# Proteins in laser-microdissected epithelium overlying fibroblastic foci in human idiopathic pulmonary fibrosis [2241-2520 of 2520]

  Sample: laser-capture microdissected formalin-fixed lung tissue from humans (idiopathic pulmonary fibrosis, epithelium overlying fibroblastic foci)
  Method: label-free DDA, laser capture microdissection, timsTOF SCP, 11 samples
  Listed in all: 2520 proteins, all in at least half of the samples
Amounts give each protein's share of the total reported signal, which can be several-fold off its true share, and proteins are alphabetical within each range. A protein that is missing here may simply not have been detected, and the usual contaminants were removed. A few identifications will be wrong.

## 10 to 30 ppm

| gene name | accession | name |
| --- | --- | --- |
| ABHD10 | Q9NUJ1 | Palmitoyl-protein thioesterase ABHD10, mitochondrial |
| ABHD11 | Q8NFV4 | sn-1-specific diacylglycerol lipase ABHD11 |
| ACAD9 | Q9H845 | Complex I assembly factor ACAD9, mitochondrial |
| ACTL6A | O96019 | Actin-like protein 6A |
| ADSS2 | P30520 | Adenylosuccinate synthetase isozyme 2 |
| AGFG1 | P52594 | Arf-GAP domain and FG repeat-containing protein 1 |
| AGTRAP | Q6RW13 | Type-1 angiotensin II receptor-associated protein |
| ALOX15 | P16050 | Polyunsaturated fatty acid lipoxygenase ALOX15 |
| APOL1 | O14791 | Apolipoprotein L1 |
| ARAP1 | Q96P48 | Arf-GAP with Rho-GAP domain, ANK repeat and PH domain-containing protein 1 |
| ARL8A | Q96BM9 | ADP-ribosylation factor-like protein 8A |
| ATP2A3 | Q93084 | Sarcoplasmic/endoplasmic reticulum calcium ATPase 3 |
| BICD2 | Q8TD16 | Protein bicaudal D homolog 2 |
| BLOC1S2 | Q6QNY1 | Biogenesis of lysosome-related organelles complex 1 subunit 2 |
| BST2 | Q10589 | Bone marrow stromal antigen 2 |
| BTF3 | P20290 | Transcription factor BTF3 |
| C11orf54 | Q9H0W9 | Ester hydrolase C11orf54 |
| C7 | P10643 | Complement component C7 |
| CACYBP | Q9HB71 | Calcyclin-binding protein |
| CCDC50 | Q8IVM0 | Coiled-coil domain-containing protein 50 |
| CCS | O14618 | Copper chaperone for superoxide dismutase |
| CD109 | Q6YHK3 | CD109 antigen |
| CD5L | O43866 | CD5 antigen-like |
| CFHR1 | Q03591 | Complement factor H-related protein 1 |
| CFL2 | Q9Y281 | Cofilin-2 |
| CHCHD6 | Q9BRQ6 | MICOS complex subunit MIC25 |
| CISD2 | Q8N5K1 | CDGSH iron-sulfur domain-containing protein 2 |
| CMBL | Q96DG6 | Carboxymethylenebutenolidase homolog |
| COL4A3 | Q01955 | Collagen alpha-3(IV) chain |
| COL6A6 | A6NMZ7 | Collagen alpha-6(VI) chain |
| COPS6 | Q7L5N1 | COP9 signalosome complex subunit 6 |
| COPS7A | Q9UBW8 | COP9 signalosome complex subunit 7a |
| CPE | P16870 | Carboxypeptidase E |
| CRNN | Q9UBG3 | Cornulin |
| DBR1 | Q9UK59 | Lariat debranching enzyme |
| DCTN4 | Q9UJW0 | Dynactin subunit 4 |
| DERA | Q9Y315 | Deoxyribose-phosphate aldolase |
| DHX30 | Q7L2E3 | ATP-dependent RNA helicase DHX30 |
| DSG3 | P32926 | Desmoglein-3 |
| EBP | Q15125 | 3-beta-hydroxysteroid-Delta(8),Delta(7)-isomerase |
| EEF1E1 | O43324 | Eukaryotic translation elongation factor 1 epsilon-1 |
| EEFSEC | P57772 | Selenocysteine-specific elongation factor |
| ELMO1 | Q92556 | Engulfment and cell motility protein 1 |
| ELMOD2 | Q8IZ81 | ELMO domain-containing protein 2 |
| ELOC | Q15369 | Elongin-C |
| EMC3 | Q9P0I2 | ER membrane protein complex subunit 3 |
| EPS15 | P42566 | Epidermal growth factor receptor substrate 15 |
| EPS8 | Q12929 | Epidermal growth factor receptor kinase substrate 8 |
| FHL2 | Q14192 | Four and a half LIM domains protein 2 |
| GADD45GIP1 | Q8TAE8 | Large ribosomal subunit protein mL64 |
| GBE1 | Q04446 | 1,4-alpha-glucan-branching enzyme |
| GGA2 | Q9UJY4 | ADP-ribosylation factor-binding protein GGA2 |
| GIMAP1 | Q8WWP7 | GTPase IMAP family member 1 |
| GNAI1 | P63096 | Guanine nucleotide-binding protein G(i) subunit alpha-1 |
| GNG5 | P63218 | Guanine nucleotide-binding protein G(I)/G(S)/G(O) subunit gamma-5 |
| GNL1 | P36915 | Guanine nucleotide-binding protein-like 1 |
| GOLM1 | Q8NBJ4 | Golgi membrane protein 1 |
| GPRC5C | Q9NQ84 | G-protein coupled receptor family C group 5 member C |
| GSDMD | P57764 | Gasdermin-D |
| HABP2 | Q14520 | Factor VII-activating protease |
| HIP1R | O75146 | Huntingtin-interacting protein 1-related protein |
| HRG | P04196 | Histidine-rich glycoprotein |
| IGFBP7 | Q16270 | Insulin-like growth factor-binding protein 7 |
| IGHV1-2 | P23083 | Immunoglobulin heavy variable 1-2 |
| IGHV3-35 | A0A0C4DH35 | Probable non-functional immunoglobulin heavy variable 3-35 |
| IGLV8-61 | A0A075B6I0 | Immunoglobulin lambda variable 8-61 |
| IPO5 | O00410 | Importin-5 |
| ITGAX | P20702 | Integrin alpha-X |
| KDSR | Q06136 | 3-ketodihydrosphingosine reductase |
| KIF2A | O00139 | Kinesin-like protein KIF2A |
| KPNA1 | P52294 | Importin subunit alpha-5 |
| LACTB | P83111 | Serine beta-lactamase-like protein LACTB, mitochondrial |
| LARP1 | Q6PKG0 | La-related protein 1 |
| LBR | Q14739 | Delta(14)-sterol reductase LBR |
| LSM4 | Q9Y4Z0 | U6 snRNA-associated Sm-like protein LSm4 |
| LSM8 | O95777 | U6 snRNA-associated Sm-like protein LSm8 |
| MAPK13 | O15264 | Mitogen-activated protein kinase 13 |
| MCAM | P43121 | Cell surface glycoprotein MUC18 |
| MECP2 | P51608 | Methyl-CpG-binding protein 2 |
| MMAA | Q8IVH4 | Methylmalonic aciduria type A protein, mitochondrial |
| MMAB | Q96EY8 | Corrinoid adenosyltransferase MMAB |
| MOB1B | Q7L9L4 | MOB kinase activator 1B |
| MRPL21 | Q7Z2W9 | Large ribosomal subunit protein bL21m |
| MRPL49 | Q13405 | Large ribosomal subunit protein mL49 |
| MRPS21 | P82921 | Small ribosomal subunit protein bS21m |
| MTAP | Q13126 | S-methyl-5'-thioadenosine phosphorylase |
| MX2 | P20592 | Interferon-induced GTP-binding protein Mx2 |
| NAP1L1 | P55209 | Nucleosome assembly protein 1-like 1 |
| NCBP2 | P52298 | Nuclear cap-binding protein subunit 2 |
| NDUFA9 | Q16795 | NADH dehydrogenase [ubiquinone] 1 alpha subcomplex subunit 9, mitochondrial |
| NDUFV2 | P19404 | NADH dehydrogenase [ubiquinone] flavoprotein 2, mitochondrial |
| NEDD4L | Q96PU5 | E3 ubiquitin-protein ligase NEDD4-like |
| NID2 | Q14112 | Nidogen-2 |
| NPNT | Q6UXI9 | Nephronectin |
| NUP155 | O75694 | Nuclear pore complex protein Nup155 |
| NXN | Q6DKJ4 | Nucleoredoxin |
| OGT | O15294 | UDP-N-acetylglucosamine--peptide N-acetylglucosaminyltransferase 110 kDa subunit |
| PALM2AKAP2 | Q9Y2D5 | PALM2-AKAP2 fusion protein |
| PARP4 | Q9UKK3 | Protein mono-ADP-ribosyltransferase PARP4 |
| PDPR | Q8NCN5 | Pyruvate dehydrogenase phosphatase regulatory subunit, mitochondrial |
| PLS1 | Q14651 | Plastin-1 |
| PM20D1 | Q6GTS8 | N-fatty-acyl-amino acid synthase/hydrolase PM20D1 |
| PNKP | Q96T60 | Bifunctional polynucleotide phosphatase/kinase |
| PNPT1 | Q8TCS8 | Polyribonucleotide nucleotidyltransferase 1, mitochondrial |
| PODXL | O00592 | Podocalyxin |
| PPM1B | O75688 | Protein phosphatase 1B |
| PPOX | P50336 | Protoporphyrinogen oxidase |
| PPP4R1 | Q8TF05 | Serine/threonine-protein phosphatase 4 regulatory subunit 1 |
| PSAT1 | Q9Y617 | Phosphoserine aminotransferase |
| PSMB7 | Q99436 | Proteasome subunit beta type-7 |
| PSME3 | P61289 | Proteasome activator complex subunit 3 |
| PTER | Q96BW5 | N-acetyltaurine hydrolase |
| PTPRC | P08575 | Receptor-type tyrosine-protein phosphatase C |
| RAB35 | Q15286 | Ras-related protein Rab-35 |
| RAB8B | Q92930 | Ras-related protein Rab-8B |
| RABGGTA | Q92696 | Geranylgeranyl transferase type-2 subunit alpha |
| RAP2B | P61225 | Ras-related protein Rap-2b |
| RBM25 | P49756 | RNA-binding protein 25 |
| RBM7 | Q9Y580 | RNA-binding protein 7 |
| RGN | Q15493 | Regucalcin |
| RPA1 | P27694 | Replication protein A 70 kDa DNA-binding subunit |
| RSRC2 | Q7L4I2 | Arginine/serine-rich coiled-coil protein 2 |
| RTN1 | Q16799 | Reticulon-1 |
| SCGB2A2 | Q13296 | Mammaglobin-A |
| SCRIB | Q14160 | Protein scribble homolog |
| SDCBP2 | Q9H190 | Syntenin-2 |
| SEC63 | Q9UGP8 | Translocation protein SEC63 homolog |
| SF3B6 | Q9Y3B4 | Splicing factor 3B subunit 6 |
| SH3BP1 | Q9Y3L3 | SH3 domain-binding protein 1 |
| SIN3A | Q96ST3 | Paired amphipathic helix protein Sin3a |
| SKIC2 | Q15477 | Superkiller complex protein 2 |
| SLC35B2 | Q8TB61 | Adenosine 3'-phospho 5'-phosphosulfate transporter 1 |
| SLC35F6 | Q8N357 | Solute carrier family 35 member F6 |
| SLC3A2 | P08195 | Amino acid transporter heavy chain SLC3A2 |
| SMAP1 | Q8IYB5 | Stromal membrane-associated protein 1 |
| SMARCE1 | Q969G3 | SWI/SNF-related matrix-associated actin-dependent regulator of chromatin subfamily E member 1 |
| SNAP29 | O95721 | Synaptosomal-associated protein 29 |
| SNX9 | Q9Y5X1 | Sorting nexin-9 |
| SPINT1 | O43278 | Kunitz-type protease inhibitor 1 |
| STAM | Q92783 | Signal transducing adapter molecule 1 |
| SUPT4H1 | P63272 | Transcription elongation factor SPT4 |
| SYNJ2BP | P57105 | Synaptojanin-2-binding protein |
| TAPBPL | Q9BX59 | Tapasin-related protein |
| TCEA1 | P23193 | Transcription elongation factor A protein 1 |
| TIMP3 | P35625 | Metalloproteinase inhibitor 3 |
| TM9SF3 | Q9HD45 | Transmembrane 9 superfamily member 3 |
| TMEM33 | P57088 | Transmembrane protein 33 |
| TNXB | P22105 | Tenascin-X |
| TOR1AIP2 | Q8NFQ8 | Torsin-1A-interacting protein 2 |
| TRIP10 | Q15642 | Cdc42-interacting protein 4 |
| TRIP11 | Q15643 | Thyroid receptor-interacting protein 11 |
| TSG101 | Q99816 | Tumor susceptibility gene 101 protein |
| TSN | Q15631 | Translin |
| TTC1 | Q99614 | Tetratricopeptide repeat protein 1 |
| U2AF1 | Q01081 | Splicing factor U2AF 35 kDa subunit |
| U2AF2 | P26368 | Splicing factor U2AF 65 kDa subunit |
| UBA7 | P41226 | Ubiquitin-like modifier-activating enzyme 7 |
| UGT1A6 | P19224 | UDP-glucuronosyltransferase 1A6 |
| VAMP2 | P63027 | Vesicle-associated membrane protein 2 |
| VPS35L | Q7Z3J2 | VPS35 endosomal protein-sorting factor-like |
| WASHC5 | Q12768 | WASH complex subunit 5 |
| WDR11 | Q9BZH6 | WD repeat-containing protein 11 |
| ZRANB2 | O95218 | Zinc finger Ran-binding domain-containing protein 2 |

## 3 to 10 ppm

| symbol | accession | description |
| --- | --- | --- |
| ABHD16A | O95870 | Phosphatidylserine lipase ABHD16A |
| ACSS2 | Q9NR19 | Acetyl-coenzyme A synthetase, cytoplasmic |
| ACY1 | Q03154 | Aminoacylase-1 |
| ADD2 | P35612 | Beta-adducin |
| AIF1L | Q9BQI0 | Allograft inflammatory factor 1-like |
| ARAF | P10398 | Serine/threonine-protein kinase A-Raf |
| ARL1 | P40616 | ADP-ribosylation factor-like protein 1 |
| ARL6IP4 | Q66PJ3 | ADP-ribosylation factor-like protein 6-interacting protein 4 |
| ATP6V1D | Q9Y5K8 | V-type proton ATPase subunit D |
| ATXN10 | Q9UBB4 | Ataxin-10 |
| BBS7 | Q8IWZ6 | BBSome complex member BBS7 |
| CCDC9 | Q9Y3X0 | Coiled-coil domain-containing protein 9 |
| CD207 | Q9UJ71 | C-type lectin domain family 4 member K |
| CD81 | P60033 | CD81 antigen |
| CD99 | P14209 | CD99 antigen |
| CEP164 | Q9UPV0 | Centrosomal protein of 164 kDa |
| CLASP2 | O75122 | CLIP-associating protein 2 |
| CLIC2 | O15247 | Chloride intracellular channel protein 2 |
| CNOT1 | A5YKK6 | CCR4-NOT transcription complex subunit 1 |
| COPS8 | Q99627 | COP9 signalosome complex subunit 8 |
| CREB1 | P16220 | Cyclic AMP-responsive element-binding protein 1 |
| CRTAP | O75718 | Cartilage-associated protein |
| CTHRC1 | Q96CG8 | Collagen triple helix repeat-containing protein 1 |
| CUL3 | Q13618 | Cullin-3 |
| CYP1B1 | Q16678 | Cytochrome P450 1B1 |
| DNAJA3 | Q96EY1 | DnaJ homolog subfamily A member 3, mitochondrial |
| DNAJC8 | O75937 | DnaJ homolog subfamily C member 8 |
| DOCK7 | Q96N67 | Dedicator of cytokinesis protein 7 |
| ENAH | Q8N8S7 | Protein enabled homolog |
| ETFDH | Q16134 | Electron transfer flavoprotein-ubiquinone oxidoreductase, mitochondrial |
| FARSB | Q9NSD9 | Phenylalanine--tRNA ligase beta subunit |
| FBL | P22087 | rRNA 2'-O-methyltransferase fibrillarin |
| FGR | P09769 | Tyrosine-protein kinase Fgr |
| GAN | Q9H2C0 | Gigaxonin |
| GET4 | Q7L5D6 | Golgi to ER traffic protein 4 homolog |
| GIMAP4 | Q9NUV9 | GTPase IMAP family member 4 |
| GPHN | Q9NQX3 | Gephyrin |
| GUK1 | Q16774 | Guanylate kinase |
| HLA-DPA1 | P20036 | HLA class II histocompatibility antigen, DP alpha 1 chain |
| HMGN2 | P05204 | Non-histone chromosomal protein HMG-17 |
| HSPA12B | Q96MM6 | Heat shock 70 kDa protein 12B |
| HTATSF1 | O43719 | 17S U2 SnRNP complex component HTATSF1 |
| HTRA2 | O43464 | Serine protease HTRA2, mitochondrial |
| IDH3B | O43837 | Isocitrate dehydrogenase [NAD] subunit beta, mitochondrial |
| IFIT2 | P09913 | Interferon-induced protein with tetratricopeptide repeats 2 |
| IGF2R | P11717 | Cation-independent mannose-6-phosphate receptor |
| IGKV1-17 | P01599 | Immunoglobulin kappa variable 1-17 |
| IGKV4-1 | P06312 | Immunoglobulin kappa variable 4-1 |
| IL37 | Q9NZH6 | Interleukin-37 |
| IRF2BP2 | Q7Z5L9 | Interferon regulatory factor 2-binding protein 2 |
| ITGA1 | P56199 | Integrin alpha-1 |
| ITPA | Q9BY32 | Inosine triphosphate pyrophosphatase |
| LIMD1 | Q9UGP4 | LIM domain-containing protein 1 |
| LSM2 | Q9Y333 | U6 snRNA-associated Sm-like protein LSm2 |
| LSM5 | Q9Y4Y9 | U6 snRNA-associated Sm-like protein LSm5 |
| MAN2B1 | O00754 | Lysosomal alpha-mannosidase |
| MAPRE3 | Q9UPY8 | Microtubule-associated protein RP/EB family member 3 |
| MOV10 | Q9HCE1 | Helicase MOV-10 |
| MRPS23 | Q9Y3D9 | Small ribosomal subunit protein mS23 |
| MYO18A | Q92614 | Unconventional myosin-XVIIIa |
| MZB1 | Q8WU39 | Marginal zone B- and B1-cell-specific protein |
| NAA15 | Q9BXJ9 | N-alpha-acetyltransferase 15, NatA auxiliary subunit |
| NDUFAF3 | Q9BU61 | NADH dehydrogenase [ubiquinone] 1 alpha subcomplex assembly factor 3 |
| NDUFS8 | O00217 | NADH dehydrogenase [ubiquinone] iron-sulfur protein 8, mitochondrial |
| NEBL | O76041 | Nebulette |
| NSDHL | Q15738 | Sterol-4-alpha-carboxylate 3-dehydrogenase, decarboxylating |
| NT5DC1 | Q5TFE4 | 5'-nucleotidase domain-containing protein 1 |
| OPTN | Q96CV9 | Optineurin |
| PANK4 | Q9NVE7 | 4'-phosphopantetheine phosphatase |
| PDS5A | Q29RF7 | Sister chromatid cohesion protein PDS5 homolog A |
| PFDN6 | O15212 | Prefoldin subunit 6 |
| PHLDB1 | Q86UU1 | Pleckstrin homology-like domain family B member 1 |
| POLR2H | P52434 | DNA-directed RNA polymerases I, II, and III subunit RPABC3 |
| PPID | Q08752 | Peptidyl-prolyl cis-trans isomerase D |
| PPIL1 | Q9Y3C6 | Peptidyl-prolyl cis-trans isomerase-like 1 |
| PTGIS | Q16647 | Prostacyclin synthase |
| PYM1 | Q9BRP8 | Partner of Y14 and mago |
| RAB2B | Q8WUD1 | Ras-related protein Rab-2B |
| RAB4B | P61018 | Ras-related protein Rab-4B |
| RAVER1 | Q8IY67 | Ribonucleoprotein PTB-binding 1 |
| RBM47 | A0AV96 | RNA-binding protein 47 |
| RBP1 | P09455 | Retinol-binding protein 1 |
| RCC2 | Q9P258 | Protein RCC2 |
| RETN | Q9HD89 | Resistin |
| RPIA | P49247 | Ribose-5-phosphate isomerase |
| RRAS2 | P62070 | Ras-related protein R-Ras2 |
| RUFY1 | Q96T51 | RUN and FYVE domain-containing protein 1 |
| SAMM50 | Q9Y512 | Sorting and assembly machinery component 50 homolog |
| SARS2 | Q9NP81 | Serine--tRNA ligase, mitochondrial |
| SDR16C5 | Q8N3Y7 | Epidermal retinol dehydrogenase 2 |
| SEC24B | O95487 | Protein transport protein Sec24B |
| SEMG1 | P04279 | Semenogelin-1 |
| SF3A2 | Q15428 | Splicing factor 3A subunit 2 |
| SGTA | O43765 | Small glutamine-rich tetratricopeptide repeat-containing protein alpha |
| SIGIRR | Q6IA17 | Single Ig IL-1-related receptor |
| SMPDL3B | Q92485 | Acid sphingomyelinase-like phosphodiesterase 3b |
| SNX27 | Q96L92 | Sorting nexin-27 |
| SSH3 | Q8TE77 | Protein phosphatase Slingshot homolog 3 |
| SSRP1 | Q08945 | FACT complex subunit SSRP1 |
| STBD1 | O95210 | Starch-binding domain-containing protein 1 |
| STK24 | Q9Y6E0 | Serine/threonine-protein kinase 24 |
| STXBP1 | P61764 | Syntaxin-binding protein 1 |
| SUMF1 | Q8NBK3 | Formylglycine-generating enzyme |
| SUN1 | O94901 | SUN domain-containing protein 1 |
| TBCD | Q9BTW9 | Tubulin-specific chaperone D |
| TEX264 | Q9Y6I9 | Testis-expressed protein 264 |
| TIGAR | Q9NQ88 | Fructose-2,6-bisphosphatase TIGAR |
| TNS3 | Q68CZ2 | Tensin-3 |
| TRIP6 | Q15654 | Thyroid receptor-interacting protein 6 |
| UBQLN1 | Q9UMX0 | Ubiquilin-1 |
| UNC13D | Q70J99 | Protein unc-13 homolog D |
| VPS26B | Q4G0F5 | Vacuolar protein sorting-associated protein 26B |
| VPS4A | Q9UN37 | Vacuolar protein sorting-associated protein 4A |
| VPS52 | Q8N1B4 | Vacuolar protein sorting-associated protein 52 homolog |
| WDR82 | Q6UXN9 | WD repeat-containing protein 82 |
| YLPM1 | P49750 | YLP motif-containing protein 1 |

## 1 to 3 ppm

| gene | accession | description |
| --- | --- | --- |
| TOMM22 | Q9NS69 | Mitochondrial import receptor subunit TOM22 homolog |